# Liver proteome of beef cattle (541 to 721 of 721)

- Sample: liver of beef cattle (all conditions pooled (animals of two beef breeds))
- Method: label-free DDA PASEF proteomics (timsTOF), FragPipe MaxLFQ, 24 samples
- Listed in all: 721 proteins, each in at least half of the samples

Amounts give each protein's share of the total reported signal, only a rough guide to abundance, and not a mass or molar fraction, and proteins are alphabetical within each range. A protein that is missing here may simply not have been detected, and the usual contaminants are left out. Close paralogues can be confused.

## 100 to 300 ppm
AP-2 complex subunit alpha-2 (AP2A2); Adipocyte plasma membrane-associated protein (APMAP); Damage-control phosphatase ARMT1 (ARMT1); ATP synthase F(0) complex subunit k, mitochondrial (ATP5MK); Calpain small subunit 1 (CAPNS1); Coatomer subunit gamma-1 (COPG1); Cytochrome c oxidase subunit 7C, mitochondrial (COX7C); Lambda-crystallin homolog (CRYL1); EF-hand domain-containing protein D2 (EFHD2).
Eukaryotic translation initiation factor 3 subunit C (EIF3C); Eukaryotic translation initiation factor 5A-1 (EIF5A); Glucose-6-phosphatase catalytic subunit 1 (G6PC1); Gamma-glutamylcyclotransferase (GGCT); Glia maturation factor beta (GMFB); Phosphatidylinositol-glycan-specific phospholipase D (GPLD1); Insulin-degrading enzyme (IDE); Inter-alpha-trypsin inhibitor heavy chain H1 (ITIH1); ADP-ribose glycohydrolase MACROD1 (MACROD1).
Protein MEMO1 (MEMO1); NADH-ubiquinone oxidoreductase chain 4 (MT-ND4); Diphosphomevalonate decarboxylase (MVD); Ornithine aminotransferase, mitochondrial (OAT); OCIA domain-containing protein 2 (OCIAD2); Prefoldin subunit 2 (PFDN2); Pyridoxal phosphate homeostasis protein (PLPBP); Rab9 effector protein with kelch motifs (RABEPK); GTP-binding nuclear protein Ran (RAN).
Large ribosomal subunit protein uL11 (RPL12); Small ribosomal subunit protein uS15 (RPS13); Pigment epithelium-derived factor (SERPINF1); Serine hydroxymethyltransferase, mitochondrial (SHMT2); Solute carrier family 22 member 1 (SLC22A1); ADP/ATP translocase 1 (SLC25A4); Translationally-controlled tumor protein (TPT1); WD repeat-containing protein 5 (WDR5).

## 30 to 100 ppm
Mth938 domain-containing protein (AAMDC); Angio-associated migratory cell protein (AAMP); Peroxisomal acyl-coenzyme A oxidase 1 (ACOX1); Actin-related protein 2 (ACTR2); Adenylosuccinate lyase (ADSL); Adenylosuccinate synthetase isozyme 1 (ADSS1); Aldehyde dehydrogenase family 16 member A1 (ALDH16A1); Acidic leucine-rich nuclear phosphoprotein 32 family member B (ANP32B); Annexin A1 (ANXA1); Apolipoprotein D (APOD); ATP synthase F(0) complex subunit f, mitochondrial (ATP5MF); ATP synthase peripheral stalk subunit b, mitochondrial (ATP5PB); Transcription factor BTF3 homolog 4 (BTF3L4); Mitotic checkpoint protein BUB3 (BUB3); Calpain-1 catalytic subunit (CAPN1); Caspase-6 (CASP6); Cathelicidin-6 (CATHL6); Cathelicidin-7 (CATHL7).
T-complex protein 1 subunit beta (CCT2); Monocyte differentiation antigen CD14 (CD14); Hsp90 co-chaperone Cdc37 (CDC37); Protein canopy homolog 4 (CNPY4); Ubiquinone biosynthesis protein COQ9, mitochondrial (COQ9); Coronin-1A (CORO1A); Heme A synthase COX15 (COX15); Cytochrome c oxidase subunit 6C (COX6C); Cystatin-B (CSTB); Aspartate--tRNA ligase, cytoplasmic (DARS1); Decorin (DCN); Dynactin subunit 2 (DCTN2); D-aspartate oxidase (DDO); ATP-dependent RNA helicase DDX1 (DDX1); Deoxyhypusine synthase (DHPS); D-aminoacyl-tRNA deacylase 1 (DTD1); Bis(5'-adenosyl)-triphosphatase ENPP4 (ENPP4); Erlin-2 (ERLIN2).
Endoplasmic reticulum resident protein 44 (ERP44); Fatty acid-binding protein 5 (FABP5); Protein FAM162A (FAM162A); Peptidyl-prolyl cis-trans isomerase FKBP11 (FKBP11); Peptidyl-prolyl cis-trans isomerase FKBP1A (FKBP1A); Peptidyl-prolyl cis-trans isomerase FKBP4 (FKBP4); Flotillin-1 (FLOT1); Flotillin-2 (FLOT2); Tissue alpha-L-fucosidase (FUCA1); Gamma-aminobutyric acid receptor-associated protein-like 1 (GABARAPL1); Rab GDP dissociation inhibitor alpha (GDI1); Guanine nucleotide-binding protein G(I)/G(S)/G(T) subunit beta-2 (GNB2); GrpE protein homolog 1, mitochondrial (GRPEL1); Glutathione S-transferase theta-1 (GSTT1); Histone H1.3 (H1-3); Histone H2A type 2-C (H2AC20); Histidine ammonia-lyase (HAL); Porphobilinogen deaminase (HMBS).
Heat shock protein HSP 90-beta (HSP90AB1); Intercellular adhesion molecule 1 (ICAM1); Cation-independent mannose-6-phosphate receptor (IGF2R); 2-hydroxyacyl-CoA lyase 2 (ILVBL); Inositol monophosphatase 1 (IMPA1); Integrin beta-2 (ITGB2); Keratin, type II cytoskeletal 8 (KRT8); Lysosome-associated membrane glycoprotein 1 (LAMP1); Mitochondrial proton/calcium exchanger protein (LETM1); Galectin-1 (LGALS1); Leukotriene A-4 hydrolase (LTA4H); Beta-mannosidase (MANBA); Metallo-beta-lactamase domain-containing protein 1 (MBLAC1); Methionine aminopeptidase 2 (METAP2); Myosin-10 (MYH10); Nucleosome assembly protein 1-like 4 (NAP1L4); NADH-ubiquinone oxidoreductase 75 kDa subunit, mitochondrial (NDUFS1); NAD(P) transhydrogenase, mitochondrial (NNT).
NSFL1 cofactor p47 (NSFL1C); Nuclear migration protein nudC (NUDC); Platelet-activating factor acetylhydrolase IB subunit alpha1 (PAFAH1B3); Phosphatidylethanolamine N-methyltransferase (PEMT); ATP-dependent 6-phosphofructokinase, liver type (PFKL); Prohibitin 1 (PHB1); Prohibitin-2 (PHB2); Phytanoyl-CoA dioxygenase, peroxisomal (PHYH); Plastin-3 (PLS3); N-fatty-acyl-amino acid synthase/hydrolase PM20D1 (PM20D1); Phosphomannomutase 2 (PMM2); Protein phosphatase 1 regulatory subunit 7 (PPP1R7); Lysosomal Pro-X carboxypeptidase (PRCP); cAMP-dependent protein kinase type II-alpha regulatory subunit (PRKAR2A); Protein arginine N-methyltransferase 5 (PRMT5); Peroxiredoxin-like 2A (PRXL2A); Proteasome subunit beta type-10 (PSMB10); Proteasome subunit beta type-9 (PSMB9).
26S proteasome non-ATPase regulatory subunit 2 (PSMD2); N-acetyltaurine hydrolase (PTER); Periodic tryptophan protein 1 homolog (PWP1); Pyridine nucleotide-disulfide oxidoreductase domain-containing protein 2 (PYROXD2); Ras-related protein Rap-2c (RAP2C); Receptor expression-enhancing protein 5 (REEP5); Ammonium transporter Rh type B (RHBG); Rho-related GTP-binding protein RhoB (RHOB); Large ribosomal subunit protein uL10 (RPLP0); Large ribosomal subunit protein P2 (RPLP2); Small ribosomal subunit protein uS17 (RPS11); Small ribosomal subunit protein eS26 (RPS26); Protein S100-A9 (S100A9); Protein S100-B (S100B); Sorting and assembly machinery component 50 homolog (SAMM50); Protein SEC13 homolog (SEC13); Septin-2 (SEPTIN2); Serpin A3-8 (SERPINA3-8).
Alpha-2-antiplasmin (SERPINF2); Splicing factor 3B subunit 3 (SF3B3); Staphylococcal nuclease domain-containing protein 1 (SND1); U5 small nuclear ribonucleoprotein 40 kDa protein (SNRNP40); Small nuclear ribonucleoprotein Sm D2 (SNRPD2); Small nuclear ribonucleoprotein-associated protein N (SNRPN); Sorting nexin-5 (SNX5); Striatin-3 (STRN3); Transgelin (TAGLN); Very-long-chain enoyl-CoA reductase (TECR); Mitochondrial import inner membrane translocase subunit Tim9 (TIMM9); Cell cycle control protein 50A (TMEM30A); Thioredoxin-related transmembrane protein 2 (TMX2); Tubulin beta-4B chain (TUBB4B); Elongation factor Tu, mitochondrial (TUFM); Ubiquitin-like modifier-activating enzyme 1 (UBA1); Ubiquitin carboxyl-terminal hydrolase isozyme L3 (UCHL3); UTP--glucose-1-phosphate uridylyltransferase (UGP2).
Uricase (UOX); 2-oxo-4-hydroxy-4-carboxy-5-ureidoimidazoline decarboxylase (URAD); General vesicular transport factor p115 (USO1); Vimentin (VIM); Pantetheinase (VNN1); Tryptophan--tRNA ligase, cytoplasmic (WARS1); WD repeat-containing protein 91 (WDR91); Tyrosine--tRNA ligase, cytoplasmic (YARS1); 14-3-3 protein eta (YWHAH).

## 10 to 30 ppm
Actin-related protein 2/3 complex subunit 5 (ARPC5); T-complex protein 1 subunit zeta (CCT6A); Casein kinase II subunit beta (CSNK2B); Lipoamide acyltransferase component of branched-chain alpha-keto acid dehydrogenase complex, mitochondrial (DBT); Fructose-1,6-bisphosphatase isozyme 2 (FBP2); Phospholipase B-like 1 (PLBD1); Scinderin (SCIN); Septin-7 (SEPTIN7); Serrate RNA effector molecule homolog (SRRT); Sulfotransferase 1B1 (SULT1B1); Protein-glutamine gamma-glutamyltransferase 2 (TGM2).